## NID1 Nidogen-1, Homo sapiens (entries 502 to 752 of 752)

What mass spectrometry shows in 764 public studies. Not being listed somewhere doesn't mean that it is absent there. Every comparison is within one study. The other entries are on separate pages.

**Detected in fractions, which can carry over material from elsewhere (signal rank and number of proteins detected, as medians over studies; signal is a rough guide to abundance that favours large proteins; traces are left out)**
• MHCC97L cells, culture medium: #310 of 1100 (1 study)
• JEG-3 cells, extracellular vesicles (Homo sapiens with Zika virus): #400 of 1600 (1 study)
• SW480 cells, extracellular vesicles: #450 of 2000 (1 study)
• engineered vascular tissue, ECM-enriched extract (guanidine): #890 of 7800 (1 study)
• HNSCC cell lines, culture medium: #570 of 3000 (1 study)
• aorta, heparin cation exchange peak: #450 of 1900 (1 study)
• pancreatic ductal adenocarcinoma cells, secretome: #620 of 3100 (1 study)
• HUVEC, culture medium: #630 of 3100 (1 study)
• HEK293T cells, SEC61b-positive ER membrane vesicles: #470 of 1700 (1 study)
• LAPC-4 cells, extracellular vesicles: #910 of 5600 (1 study)
• Man-13 embryonic stem cells, culture medium: #600 of 2300 (1 study)
• adipocytes, mitochondria: #590 of 2000 (1 study)
• iPSC-derived astrocytes, extracellular vesicles: #710 of 2700 (1 study)
• virions (Zaire ebolavirus with Homo sapiens): #810 of 3300 (1 study)
• naive pluripotent stem cells, chromatin: #1700 of 5600 (1 study)
• HEK293T cells, microsomes: #1800 of 6400 (1 study)
• engineered vascular tissue, soluble extract: #2100 of 8100 (1 study)

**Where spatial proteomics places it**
• nucleus (UniProt gives secreted and extracellular space): NCI-H727 cells, SGBS preadipocytes
• plasma membrane: SGBS adipocytes

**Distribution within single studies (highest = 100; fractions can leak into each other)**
• autonomic ganglia cancer cell lines 100, central nervous system cancer cell lines 69, soft tissue cancer cell lines 51, liver cancer cell lines 48, down to stomach cancer cell lines 9
• HCC1569 cells 100, BT-549 cells 43, HCC1937 cells 33, HCC1954 cells 28, down to MCF7 cells 20
• MDA-MB-157 cells 100, SUM149PT cells 41, HCC38 cells 38, BT-20 cells 35, down to MCF7 cells 26
• cortical neurons 100
• foreskin fibroblasts 100, induced pluripotent stem cells 81, embryoid bodies 54
• induced pluripotent stem cells 100, RKO cells 8, HT-29 cells 8
• embryoid bodies 100, foreskin fibroblasts 71, embryonic stem cells 47
• SK-N-AS cells 100, HEK293T cells 72, CAL-33 cells 31, Jurkat cells 18
• white adipose tissue 100, adipocytes 53, stromal vascular fraction 8
• HuH-6 cells 100, Huh7 cells 32, Hep3B cells 31, HepG2 cells 23, down to HLE cells 4
• LPS141 cells 100, SK-MEL-147 cells 49, BLM cells 39, SK-MEL-2 cells 28
• cancer-associated fibroblasts culture medium 100, colorectal cancer cell lines culture medium 32, lung cancer cell lines culture medium 25, pancreatic cancer cell lines culture medium 22
• PANC-1 cells 100, SW1990 cells 3, HPAC cells 1
• HepG2 cells 100, RKO cells 2, K562 cells 1, U2OS cells 1, down to MCF7 cells 1
• Huh-6 cells 100, Huh7 cells 32, Hep3B cells 31, HepG2 cells 23, down to HLE cells 4
• gastric tumor stroma 100, gastric tumor tissue immune cells 23, gastric tumor tissue 10
• fractions of neural stem cells: nucleus 100, whole 31, cytosol 25
• fractions of HEK293T cells: REEP5-positive ER membrane vesicles 100, microsomes 20, whole 9
• fractions of HEK293T cells: SEC61b-positive ER membrane vesicles 100, microsomes 27, whole 14
• fractions of aorta: anion exchange late peak 100, whole extract 58, heparin cation exchange peak 34
• fractions of MDA-MB-231 cells: small extracellular vesicles 100, large extracellular vesicles 50, motile vesicles 11, blebbisomes 7

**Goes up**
• human 1BR3-hTERT immortalized fibroblasts | 6 Gy irradiation (48 h) vs untreated, in PBRM1 knockout cells | 1.4-fold (n=2)
• human ASC/TERT1 adipose-derived mesenchymal stem cells carrying an empty vector | osteogenic induction for 14 days vs growth medium (day 0), mock control cells | 45-fold (n=3)
• human ASC/TERT1 adipose-derived mesenchymal stem cells carrying a control shRNA vector | osteogenic induction for 14 days vs growth medium (day 0), control shRNA cells | 6.5-fold (n=3)
• circulating extracellular vesicles from blood plasma of preterm neonates vs circulating extracellular vesicles from blood plasma of term neonates | preterm vs term birth, on day 1 of life | 2-fold (n=5)
• serum from mothers in a mother-infant cohort | delivery vs third trimester of pregnancy | 1.7-fold (n=22)
• human bone marrow-derived mesenchymal stromal cells expanded in culture | adipogenic differentiation (14 days) vs undifferentiated | 3.7-fold (n=5)
• primary human brain microvascular endothelial cells expanded in culture | 100 µM paraquat (24 h) vs untreated | 1.6-fold (n=3)
• human C3A hepatocellular carcinoma cells | 3D culture vs 2D culture | 4-fold (n=3)
• human Calu-3 lung adenocarcinoma cells | ancestral SARS-CoV-2 (7 days) vs not infected | 1.4-fold (n=3)
• colorectal cancer patient-derived organoid cells expanded in culture | interferon gamma (600 ng/ml, 48 h) vs DMSO vehicle control | 1.7-fold (n=3)
• colorectal carcinoma tissue vs colorectal adenoma tissue | colorectal cancer vs adenoma | 1.7-fold (n=30)
• cultured human cells (FamC set) | Torin plus ATR inhibitor vs Torin alone | 2.9-fold (n=4)
• cultured human cells (FamB set) | Torin plus ATR inhibitor vs Torin alone | 2-fold (n=4)
• extracellular matrix purified from cultured human dermal fibroblasts with inducible shRNA, treated with sorbitol | doxycycline-induced anti-PRSS35 shRNA vs anti-PRSS35 shRNA without doxycycline (DMSO) | 2.9-fold (n=3)
• adipocytes differentiated in culture from stromal vascular fraction cells of human subcutaneous adipose tissue | rosiglitazone vs solvent control | 2.6-fold (n=7)
• embryoid bodies differentiated from human H9 embryonic stem cells vs human H9 embryonic stem cells | embryoid body differentiation vs undifferentiated stem cells | 2.1-fold (n=3)
• frontal cortex tissue homogenates from human donors | cerebral amyloid angiopathy vs non-demented controls (Braak 0-3) | 1.5-fold (n=5)
• conditioned medium of patient-derived human glioblastoma cell lines MGG4, MGG6 and MGG8 | differentiated glioma cells vs glioma stem-like cells | 6.5-fold (n=3)
• human Hap1 cells | chloroquine vs untreated | 2.3-fold (n=2)
• human HCC827 lung adenocarcinoma cells | gefitinib-resistant HCC827/GR vs parental HCC827 | quantified only in GR resistant (n=3)
• human HEK293T cells | MG132 vs DMSO in cysteine-free medium | 2.4-fold (n=4)
• human embryonic stem cell-derived skeletal muscle myotubes (GENEA016 line) differentiated in culture | testosterone, follistatin and myokine cocktail combined vs untreated | 1.7-fold (n=3)
• human Huh7 hepatoma cells | 10 mM FAC vs untreated | 2-fold (n=4)
• human Huh7 hepatoma cells | 10 mM FAC with copper vs untreated | 1.8-fold (n=4)
• induced hepatocytes differentiated from human iPSCs in culture vs human induced pluripotent stem cells | induced hepatocytes vs iPSCs, both control | 3.6-fold (n=5)
• human hiPSC-derived Ngn2-induced neurons vs human hiPSCs | Ngn2-induced neurons (18 days) vs hiPSCs | 67-fold (n=2)
• human iPSC-derived NGN2-induced glutamatergic neurons | differentiation time point 10 vs time point 1 | 2.9-fold (n=2)
• H9 human embryonic stem cells differentiating into induced neurons by NGN2 induction | day 1 vs day 0 of neuronal differentiation | 4.5-fold (n=2)
• H9 human embryonic stem cells differentiating into induced neurons by NGN2 induction | day 2 vs day 0 of neuronal differentiation | 2.2-fold (n=2)
• H9 human embryonic stem cells differentiating into induced neurons by NGN2 induction | day 4 vs day 0 of neuronal differentiation | 2.5-fold (n=2)
• H9 human embryonic stem cells differentiating into induced neurons by NGN2 induction | day 6 vs day 0 of neuronal differentiation | 2.8-fold (n=2); this study has 8 more such comparisons
• human ChiPS4 induced pluripotent stem cells | ML792 (400 nM, 48 h) vs DMSO vehicle | 3.1-fold (n=4)
• infrarenal abdominal aorta tissue from human adults | aneurysm tissue without thrombus vs control aorta | 3.5-fold (n=5)
• human iPSC-derived cardiomyocytes | day 60 vs day 5 of maturation, wild type | 560-fold (n=3)
• human iPSC-derived cardiomyocytes | day 60 vs day 5 of maturation, cTnC D65A mutant | 13-fold (n=3)
• human KOLF2.1J iPSCs differentiated into neurons in culture | day 3 of neuronal differentiation vs undifferentiated iPSCs | 1.6-fold (n=5)
• human Ff-I01 iPSCs differentiated into hepatocyte-like cells in 2D culture | day 9 of differentiation vs day 0 iPSCs | 2.1-fold (n=3)
• human Ff-I01 iPSCs differentiated into hepatocyte-like cells in 2D culture | day 11 of differentiation vs day 0 iPSCs | 4.8-fold (n=3)
• human Ff-I01 iPSCs differentiated into hepatocyte-like cells in 2D culture | day 13 of differentiation vs day 0 iPSCs | 3.9-fold (n=3)
• human Ff-I01 iPSCs differentiated into hepatocyte-like cells in 2D culture | day 17 of differentiation vs day 0 iPSCs | 2.5-fold (n=2)
• human Ff-I01 iPSCs differentiated into hepatocyte-like cells in 2D culture | day 21 of differentiation vs day 0 iPSCs | 1.5-fold (n=3)
• human K029A melanoma cells | pitavastatin (24 h) vs DMSO, in BRAF-inhibitor resistant cells | 2.4-fold (n=3)
• human K029A melanoma cells | chronic BRAF-inhibitor resistant vs parental, both DMSO-treated | 3.9-fold (n=3)
• chronically BRAF-inhibitor adapted human K029A melanoma cells | pitavastatin (24 h) vs DMSO, in LacZ-expressing cells | 1.6-fold (n=3)
• human K562 chronic myeloid leukemia cells and their imatinib-resistant derivative ImR | imatinib-resistant ImR vs parental K562, both drug-free | 4.2-fold (n=4)
• liver tissue from patients with hepatocellular carcinoma | hepatocellular carcinoma tumor vs adjacent non-tumor tissue | 9-fold (n=124)
• liver tissue of hepatocellular carcinoma patients | hepatocellular carcinoma tumor vs matched adjacent non-tumor tissue | 3.6-fold (n=8)
• formalin-fixed paraffin-embedded liver tissue from patients with hepatocellular carcinoma | lymphocyte-rich hepatocellular carcinoma vs adjacent normal tissue | 1.7-fold (n=13)
• RIPA-soluble protein fraction of human liver tissue | severe alcohol-related hepatitis vs healthy liver | 9.1-fold (n=11)
• RIPA-soluble protein fraction of human liver tissue | alcohol-related cirrhosis vs healthy liver | 5.4-fold (n=11)
• RIPA-soluble protein fraction of human liver tissue | severe alcohol-related hepatitis vs alcohol-related cirrhosis | 1.7-fold (n=12)
• RIPA-insoluble protein fraction of human liver tissue | severe alcohol-related hepatitis vs healthy liver | 5.5-fold (n=11)
• human LNCaP prostate cancer cells grown as 3D organoids in matrix | bicalutamide-resistant vs parental | 1.7-fold (n=4)
• human LX2 hepatic stellate cells | A-83-01 vs no inhibitor, both with TGFb | 1.6-fold (n=3)
• human LX2 hepatic stellate cells | 25% cell-free amniotic fluid vs none, both with TGFb | 1.7-fold (n=3)
• human MCF-7 breast cancer cells | Melbourne Medium vs conventional DMEM, both in 2D culture | quantified only in 2D Melbourne (n=4)
• human mesenchymal stem cells during induced adipogenic differentiation | day 2 vs day 0 of adipogenic induction, no inhibitor | 2.4-fold (n=3)
• human PANC-1 pancreatic cancer cells | RMC-7977 (24 h) vs DMSO | 2-fold (n=3)
• human PANC-1 pancreatic cancer cells | RMC-7977 (168 h) vs DMSO | 2.6-fold (n=3)
• patient-derived organoids from metastatic prostate cancer (line B110L) | olaparib plus abiraterone vs olaparib alone (24 h) | 1.6-fold (n=2)
• human ReNcell neural stem cells differentiated into neurons | day 18 vs day 0 of neuronal induction, 2D culture | 3.7-fold (n=2)
• human ReNcell neural stem cells differentiated into neurons | day 3 vs day 0 of neuronal induction, 3D culture | 2.3-fold (n=2)
• human ReNcell neural stem cells differentiated into neurons | day 8 vs day 0 of neuronal induction, 3D culture | 2.9-fold (n=2)
• human ReNcell neural stem cells differentiated into neurons | day 18 vs day 0 of neuronal induction, 3D culture | 3.6-fold (n=2)
• human induced pluripotent stem cell-derived retinal pigment epithelium monolayers | 12 h after enzymatic dissociation vs undissociated monolayer | 1.9-fold (n=3)
• human induced pluripotent stem cell-derived retinal pigment epithelium monolayers | 48 h after enzymatic dissociation vs undissociated monolayer | 1.3-fold (n=3)
• in vitro differentiated human SGBS adipocytes | rosiglitazone vs DMSO (4 days) | 1.8-fold (n=4)
• human SH-SY5Y neuroblastoma cells | differentiated vs undifferentiated, wild type | 5.2-fold (n=3)
• human SH-SY5Y neuroblastoma cells | retinoic acid in 10% FBS for 6 days vs undifferentiated | 4.3-fold (n=3)
• human SH-SY5Y neuroblastoma cells | retinoic acid then retinoic acid plus TPA in 10% FBS for 6 days vs undifferentiated | 3.2-fold (n=3)
• human SH-SY5Y neuroblastoma cells | retinoic acid in 3% FBS for 6 days vs undifferentiated | 3.1-fold (n=3)
• human SH-SY5Y neuroblastoma cells | retinoic acid then retinoic acid plus TPA in 3% FBS for 6 days vs undifferentiated | 3.2-fold (n=3)
• formalin-fixed paraffin-embedded soft tissue sarcoma tumours from patients | leiomyosarcoma vs undifferentiated pleomorphic sarcoma | 5.9-fold (n=10)
• human pluripotent stem cells differentiating into cerebral organoids | 4 days vs 0 min of differentiation | 2.6-fold (n=4)
• human pluripotent stem cells differentiating into cerebral organoids | 8 days vs 0 min of differentiation | 2.9-fold (n=4)
• laser-microdissected grey matter of temporal cortex from human post-mortem brain | semantic dementia vs non-demented controls | 1.6-fold (n=22)
• tissue-engineered human veins | reconditioning with whole blood vs decellularized | 1.6-fold (n=15)

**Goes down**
• human 22Rv1 prostate cancer cells vs human RWPE-1 benign prostate epithelial cells | 22Rv1 prostate cancer cells vs benign RWPE-1 cells, both in MEM | quantified only in RWPE-1 MEM (n=3)
• human A375 melanoma cells | riboflavin-deficient vs 1 µM riboflavin medium, 96 h | 1.9-fold (n=5)
• human A375 melanoma cells | riboflavin-deficient vs 1 µM riboflavin medium, 144 h | 3.8-fold (n=5)
• adrenal gland tissue from children | adrenocortical tumour vs normal adrenal tissue | 2.5-fold (n=32)
• extracellular vesicles isolated from human amniotic fluid | term vs second trimester gestation | 3.6-fold (n=6)
• primary human brain astrocytes cultured from healthy cortical tissue | SARS-CoV-2 infection vs mock | 1.3-fold (n=3)
• primary human brain astrocytes cultured from healthy cortical tissue | HIV-1 and SARS-CoV-2 co-infection vs mock | 1.5-fold (n=3)
• large extracellular vesicles isolated from blood plasma of healthy adults | 7 days storage vs immediate processing, citrate tube | 52-fold (n=3)
• serum from infants in a mother-infant cohort | 12 months of age vs 3 months of age | 2.9-fold (n=22)
• concentrated conditioned medium of human bone marrow-derived multipotent stromal cells cultured in serum-free medium | CHIR99021 vs untreated | 1.7-fold (n=4)
• concentrated conditioned medium of human bone marrow-derived multipotent stromal cells cultured in serum-free medium | CHIR99021 plus IFN-gamma vs untreated | 1.9-fold (n=4)
• concentrated conditioned medium of human bone marrow-derived multipotent stromal cells cultured in serum-free medium | CHIR99021 plus IFN-gamma vs IFN-gamma alone | 1.6-fold (n=4)
• surgically resected breast tissue from patients with triple-negative breast cancer | triple-negative breast tumor vs matched adjacent non-tumor tissue | 6.7-fold (n=9)
• formalin-fixed paraffin-embedded tissue from colorectal cancer patients | primary colorectal cancer tumour vs normal colon tissue | 2.5-fold (n=16)
• colon tissue of patients with metastatic colorectal cancer | primary colorectal carcinoma vs normal adjacent mucosa | 2.4-fold (n=4)
• conditioned basal media from primary human coronary artery smooth muscle cells | L37AY40A mutant anastellin (30 µM, 24 h) vs untreated | 2.8-fold (n=3)
• 10-week cortical organoids differentiated from human induced pluripotent stem cells vs human induced pluripotent stem cells (UCLiOO017-A-1 line) | cortical organoids (IDMA medium) vs undifferentiated iPSCs | quantified only in iPSC (n=3)
• cultured human cells (FamC set) | Torin vs DMSO | 1.6-fold (n=4)
• cultured human cells (FamB set) | Torin plus CK2 inhibitor vs Torin alone | 1.5-fold (n=4)
• embryoid bodies differentiated from human hi12 iPSCs vs human hi12 induced pluripotent stem cells | embryoid bodies vs iPSCs | 1.5-fold (n=3)
• microdissected parenchymal regions of pancreas from pancreatic ductal adenocarcinoma patients | neoplastic parenchyma vs histologically healthy acinar parenchyma | 1.9-fold (n=9)
• laser-microdissected epithelial cells from human fallopian tube lesions and high-grade serous carcinoma | invasive carcinoma vs FOXJ1-negative epithelium | 2.7-fold (n=6)
• human HEK293 cells | BI03058451 (1 µM, 24 h) vs DMSO | 2.3-fold (n=3)
• human HEK293 cells | cycloheximide (100 µg/ml, 24 h) vs DMSO | 2.4-fold (n=3)
• human HEK293 cells | CC-885 (1 µM, 24 h) vs DMSO | 2.2-fold (n=3)
• human HEK293 cells | SDHA knockout vs control | 1.6-fold (n=3)
• human HEK293 wild-type cells | hypoxia (1% O2, 1 week) vs normoxia (21% O2) | 4.5-fold (n=3)
• human HEK cells with inducible His-tagged AFG3L2 | doxycycline-induced AFG3L2 E408Q vs uninduced (DMSO) | 1.6-fold (n=5)
• human HEK cells with inducible His-tagged SPG7 | doxycycline-induced SPG7 E409Q vs uninduced (DMSO) | 2-fold (n=5)
• human Hep3B hepatoma cells with endogenous PNPLA3 (HiBiT-tagged) | PNPLA3-I148M vs wild-type PNPLA3 | 1.8-fold (n=8)
• human Hep3B hepatoma cells with endogenous PNPLA3 (HiBiT-tagged) | PNPLA3-I148M vs wild-type PNPLA3, both treated with oleic acid for 16 h | 1.9-fold (n=8)
• hepatic progenitor cells (day 9 of differentiation) derived from human embryonic stem cells | HNF4A DNA-binding domain deletion vs wild type, at day 9 | quantified only in Day 9 WT (n=4)
• hepatic progenitor cells (day 9 of differentiation) derived from human embryonic stem cells | HNF4A SUMO consensus motif mutant (K365R, D367A) vs wild type, at day 9 | quantified only in Day 9 WT (n=4)
• human HepG2 hepatoma cells | acetaminophen plus interleukin-6 vs interleukin-6 alone | 1.8-fold (n=3)
• human HepG2 hepatoma cells | diclofenac plus interleukin-6 vs interleukin-6 alone | 1.7-fold (n=3)
• human HFFF-TERT fibroblasts | vaccinia virus 12 h vs 18 h mock | 1.5-fold (n=3)
• human HFFF-TERT fibroblasts | vaccinia virus 18 h vs 18 h mock | 1.5-fold (n=3)
• human HFFF-TERT telomerase-immortalised foreskin fibroblasts | MVA infection (12 h) vs mock-infected | 2.4-fold (n=2)
• human HFFF-TERT telomerase-immortalised foreskin fibroblasts | MVA infection (18 h) vs mock-infected | 2.1-fold (n=2)
• human HFFF-TERT telomerase-immortalised foreskin fibroblasts | MVA infection with cytosine arabinoside (18 h) vs mock-infected | 1.7-fold (n=2)
• human HMC3 microglial cells | narciclasine (24 h) vs DMSO | 1.8-fold (n=3)
• human HMC3 microglial cells | Torin2 (24 h) vs DMSO | 2.1-fold (n=3)
• human Huh7 hepatoma cells | MERS-CoV infection (24 h) vs mock | 1.5-fold (n=3)
• secretome (conditioned medium) of human Huh-7 cells | 5 uM alpha-amanitin (24 h) vs DMSO control | 2.5-fold (n=2)
• human Huh7.5 hepatoma cells transduced with lentivirus | dengue virus 2 infection vs mock, in empty-vector control cells | 4.7-fold (n=5)
• proliferative early-passage human IMR90 lung fibroblasts | Inflachromene (5 days) vs untreated | 2.7-fold (n=3)
• human IMR90 lung fibroblasts | 8 uM Bortezomib (4 h) vs untreated, senescent cells | 1.6-fold (n=4)
• human iPSC-derived NGN2-induced glial-free excitatory neurons (igNeurons) differentiated from iPSCs | 9 days of differentiation vs undifferentiated iPSCs | 34-fold (n=3)
• human iPSC-derived NGN2-induced glial-free excitatory neurons (igNeurons) differentiated from iPSCs | day 40 neurons vs undifferentiated iPSCs | 6.6-fold (n=3)
• human iPSC-derived cells carrying doxycycline-inducible NGN2, cultured feeder-free | day 7 of neuronal induction vs undifferentiated iPSCs | quantified only in iPSC (n=3)
• human iPSC-derived cells carrying doxycycline-inducible NGN2, cultured feeder-free | day 14 of neuronal induction vs undifferentiated iPSCs | 1.5-fold (n=3)
• human induced pluripotent stem cells 201B7 vs human dermal fibroblasts HDF1388 in culture | iPSC 201B7 vs parental dermal fibroblasts | 1.5-fold (n=3)
• small extracellular vesicles from the supernatant of human iPSC-derived astrocytes | TNFα and IL-1β stimulation (14 days) vs unstimulated | 2.5-fold (n=5)
• human iPSC-derived microglia-like cells | 1000 nM PTN vs untreated | 1.5-fold (n=4)
• human KOLF2.1J iPSCs differentiated into neurons in culture | day 7 of neuronal differentiation vs undifferentiated iPSCs | 12-fold (n=5)
• human KOLF2.1J iPSCs differentiated into neurons in culture | day 10 of neuronal differentiation vs undifferentiated iPSCs | 18-fold (n=5)
• human KOLF2.1J iPSCs differentiated into neurons in culture | day 14 of neuronal differentiation vs undifferentiated iPSCs | 6.6-fold (n=5)
• human KOLF2.1J iPSCs differentiated into neurons in culture | day 21 of neuronal differentiation vs undifferentiated iPSCs | 17-fold (n=5)
• human KOLF2.1J iPSCs differentiated into neurons in culture | day 28 of neuronal differentiation vs undifferentiated iPSCs | 17-fold (n=5)
• human JMSU1 bladder cancer cells | erdafitinib-resistant vs parental | 2.4-fold (n=3)
• human K029A melanoma cells | pitavastatin plus GGPP vs pitavastatin alone, in BRAF-inhibitor resistant cells | 2.8-fold (n=3)
• adjacent non-tumour kidney tissue from patients with chromophobe renal cell carcinoma | chromophobe renal cell carcinoma tumour vs adjacent healthy kidney tissue | 1.7-fold (n=10)
• left ventricular myocardium of human hearts | HFrEF without right ventricular dysfunction vs non-failing donor hearts | 2.7-fold (n=10)
• left ventricular myocardium of human hearts | HFrEF with right ventricular dysfunction vs non-failing donor hearts | 1.9-fold (n=10)
• human LNCaP prostate cancer cells vs human RWPE-1 benign prostate epithelial cells | LNCaP prostate cancer cells vs benign RWPE-1 cells, both in MEM | quantified only in RWPE-1 MEM (n=3)
• surgically resected lung tissue from lung adenocarcinoma patients | lung adenocarcinoma vs matched adjacent normal lung | 1.9-fold (n=22)
• lung tissue of non-small cell lung cancer patients | lung tumor vs normal tumor-adjacent tissue | 2.6-fold (n=25)
• human MD55A3 melanoma cells | IFNγ (250 U/ml, 48 h) vs untreated | 3.5-fold (n=2)
• WHO grade I meningioma tumour tissue from patients | formalin-fixed paraffin-embedded vs fresh frozen preservation | 1.8-fold (n=8)
• extracellular vesicles secreted by human MOLM-14 acute myeloid leukemia cells | 100 nM crenolanib vs DMSO control | 1.4-fold (n=3)
• primary human myotubes differentiated in culture from skeletal muscle myoblasts in serum-free medium | IGF1 supplementation vs none, day 8 of differentiation | 1.6-fold (n=4)
• primary human myotubes differentiated in culture from skeletal muscle myoblasts in serum-free medium | IGF1 supplementation vs none, day 10 of differentiation | 1.7-fold (n=4)
• chromatin-enriched fraction of human H9 naive pluripotent stem cells | DNMT3L knockout vs wild type | 3.5-fold (n=3)
• conditioned medium of human pancreatic stellate cells | SHP099 vs DMSO | 1.7-fold (n=3)
• human PaTu-8902 pancreatic cancer cells | 5 uM brequinar (7 days) vs DMSO | 1.5-fold (n=3)
• right ventricular myocardium of human hearts | HFrEF without right ventricular dysfunction vs non-failing donor hearts | 2.5-fold (n=10)
• right ventricular myocardium of human hearts | HFrEF with right ventricular dysfunction vs non-failing donor hearts | 2.1-fold (n=10)
• in vitro differentiated human SGBS adipocytes | 10 µM TBBPA vs DMSO (8 days) | 2.2-fold (n=4)
• sonicate fluid from arthroplasty components removed at revision surgery from people | periprosthetic joint infection vs non-infectious arthroplasty failure | 4.3-fold (n=24)
• culture supernatant of human THP-1 cells | TNF plus cycloheximide (4 h) vs before treatment | 2.3-fold (n=4)
• culture supernatant of human THP-1 cells | TNF plus cycloheximide (24 h) vs before treatment | 3.9-fold (n=4)
• human U251 glioblastoma cells under continuous temozolomide treatment | temozolomide for 3 days vs untreated | 1.6-fold (n=5)
• human U251 glioblastoma cells under continuous temozolomide treatment | temozolomide for 6 days vs untreated | 2.5-fold (n=5)
• human U251 glioblastoma cells under continuous temozolomide treatment | temozolomide for 10 days vs untreated | 2.3-fold (n=5)
• human U251 glioblastoma cells under continuous temozolomide treatment | temozolomide for 13 days vs untreated | 1.8-fold (n=5)
• human U251 glioblastoma cells under continuous temozolomide treatment | temozolomide for 21 days vs untreated | 1.9-fold (n=5)
• conditioned medium of human umbilical cord mesenchymal stem cells | TNFRSF11B overexpression vs control | 1.5-fold (n=3)
• urine of adult people | CKD stage 3 vs healthy controls | 4.4-fold (n=6)
• urine of adult people | CKD stage 5 vs healthy controls | 9.2-fold (n=6)
• urine of adult people | CKD stage 5 vs CKD stage 1 | 4.2-fold (n=9)
• urine of people in living kidney transplantation | recipients 4 weeks after transplantation vs donors before transplantation | 1.8-fold (n=23)
• human VL-17A cells (HepG2 derivative overexpressing alcohol dehydrogenase and CYP2E1) | 100 mM ethanol for 48 h vs untreated | 2.8-fold (n=5)

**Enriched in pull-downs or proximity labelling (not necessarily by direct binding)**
• newly synthesized proteins enriched by click chemistry from culture medium of human A375 melanoma cells | AHA-labeled newly synthesized protein enrichment vs methionine-only negative control, both untreated | 50-fold (n=4)
• StcE E447D mucin pull-downs from human Capan-2 pancreatic cancer cell lysate vs human Capan-2 pancreatic cancer cell lysate | StcE E447D pull-down vs unenriched lysate | 200-fold (n=3)
• lysosome immunoprecipitations from human 293T cells expressing tagged TMEM192 | TMEM192-3xHA vs TMEM192-2xFLAG IP, in TECPR2 mutant cells | quantified only in MUT HA LysoIP (n=4)
• culture medium of human 293T cells | biotinylated glycoproteins vs non-biotinylated background, parental cells | 2500-fold (n=4)
• culture medium of human 293T cells | biotinylated glycoproteins vs non-biotinylated background, TECPR2 mutant cells | 210-fold (n=4)
• streptavidin pull-downs of biotinylated proteins from human HEK293 T-REx cells expressing miniTurboID-V5 | PRICKLE2 miniTurboID vs miniTurboID alone | 5.3-fold (n=5)
• streptavidin pull-downs of biotinylated proteins from human HEK293 T-REx cells expressing miniTurboID-V5 | PRICKLE3 miniTurboID vs miniTurboID alone | 6.2-fold (n=5)
• anti-FLAG pull-downs from nuclear extract of human induced pluripotent stem cells | MBD3-3xFLAG pull-down vs untagged control pull-down | quantified only in MBD3-FLAG (n=3)
• StcE E447D mucin pull-downs from human SK-BR-3 breast cancer cell lysate vs human SK-BR-3 breast cancer cell lysate | StcE E447D pull-down vs unenriched lysate | 97-fold (n=3)

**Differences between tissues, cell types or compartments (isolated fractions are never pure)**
• Homo sapiens extracellular vesicles | adipocyte-fraction EVs vs stromal vascular fraction EVs | 7.8-fold higher (n=11)
• Homo sapiens | primary adipocytes vs stromal vascular fraction | 7-fold higher (n=7)
• Homo sapiens culture medium | CAF secretome vs colorectal cancer cell secretome | 2.8-fold higher (n=9)
• Homo sapiens cardiac progenitor cells extracellular vesicles | P1 subpopulation vs unfractionated bulk sEVs | 77-fold lower (n=4)
• Homo sapiens cardiac progenitor cells extracellular vesicles | P2 subpopulation vs unfractionated bulk sEVs | 3.1-fold higher (n=4)
• Homo sapiens cardiac progenitor cells extracellular vesicles | P3 subpopulation vs unfractionated bulk sEVs | 1.7-fold higher (n=4)
• small extracellular vesicles from human cardiac progenitor cell cultures, SEC-separated | P1 vs P2 subpopulation | 220-fold lower (n=4)
• small extracellular vesicles from human cardiac progenitor cell cultures, SEC-separated | P3 vs P2 subpopulation | 1.8-fold lower (n=4)
• cortical brain tissue of healthy adult humans | isolated cerebral vessels vs bulk cortical tissue | 23-fold higher (n=4)
• Homo sapiens cerebrospinal fluid | extracellular vesicles vs input CSF | 3.5-fold higher (n=2, technical repeats)
• conditioned medium of human DiFi colorectal cancer cells | exomeres vs extracellular vesicle pellet, 2D culture | 4.3-fold higher (n=3)
• conditioned medium of human DiFi colorectal cancer cells | exomeres vs extracellular vesicle pellet, 3D culture | quantified only in Exomere 3D (n=3)
• laser-capture microdissected formalin-fixed lung tissue from humans | epithelium overlying fibroblastic foci vs IPF alveoli | 2.5-fold lower (n=11)
• laser-microdissected epithelial cells from human fallopian tube lesions and high-grade serous carcinoma | FOXJ1-positive vs FOXJ1-negative epithelium | 2.5-fold lower (n=25)
• Homo sapiens | foreskin fibroblasts vs H9 embryonic stem cells | 1.5-fold higher (n=3)
• Homo sapiens | tumor cell regions vs cancer-associated fibroblast regions | 10-fold lower (n=3)
• Homo sapiens | immortalized HCMEC/D3 cells vs primary HBMVEC | 3.2-fold lower (n=3)
• human HEK293T cells expressing cleavable epitope-tagged REEP5 | microsomes vs cell lysate | 2.1-fold higher (n=3)
• human HEK293T cells expressing cleavable epitope-tagged SEC61b | microsomes vs cell lysate | 1.8-fold higher (n=3)
• Homo sapiens | HT-29 cells vs iPSCs | 13-fold lower (n=3)
• Homo sapiens | liver sinusoidal endothelial cells vs hepatocytes | 15-fold higher (n=3)
• laser-microdissected formalin-fixed paraffin-embedded lung sections from people with idiopathic pulmonary fibrosis | blood vessels vs alveoli | 3.8-fold higher (n=3)
• extracellular vesicles from human MDA-MB-231 breast cancer cells | MoVes vs small EVs | 9.1-fold lower (n=3)
• serum-free conditioned medium of human MRC5 lung fibroblasts | extracellular vesicle fraction vs soluble factor fraction | 6.9-fold higher (n=5)
• human neural stem cells | nucleus vs whole cell input | 3.2-fold higher (n=4)
• human neural stem cells | nucleus vs cytosol | 3.8-fold higher (n=4)
• Homo sapiens | ductal organoids vs exocrine tissue | quantified only in Exocrine tissue (n=2)
• Homo sapiens | stroma vs tumor epithelium | 2.6-fold higher (n=15)
• Homo sapiens prefrontal cortex | large EVs vs small EVs, both from non-demented controls | quantified only in control small EVs (n=3, technical repeats)
• Homo sapiens | RKO cells vs iPSCs | 12-fold lower (n=3)
• Homo sapiens | tumor cell compartment vs stroma compartment, primary tumor | 22-fold lower (n=12)
• Homo sapiens | subacromial bursa vs supraspinatus tendon | 2.6-fold higher (n=7)
• Homo sapiens | whole adipose tissue vs stromal vascular fraction | 13-fold higher (n=7)